**TMEM220, Transmembrane protein 220 in Homo sapiens**

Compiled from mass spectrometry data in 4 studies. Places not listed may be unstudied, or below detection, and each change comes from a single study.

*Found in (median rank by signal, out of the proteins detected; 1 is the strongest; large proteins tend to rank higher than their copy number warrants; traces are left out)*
liver	rank 3200 of 5200 (2 studies, 3000 to 3300)

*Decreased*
liver tissue of hepatocellular carcinoma patients; hepatocellular carcinoma tumor vs matched adjacent non-tumor tissue: 14x (n=8)

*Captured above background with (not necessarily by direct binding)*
anti-FLAG pull-downs from human Huh7 cells expressing FLAG-tagged dengue virus envelope protein; wild-type envelope pull-down vs control pull-down: quantified only in Huh7 WT E (n=3)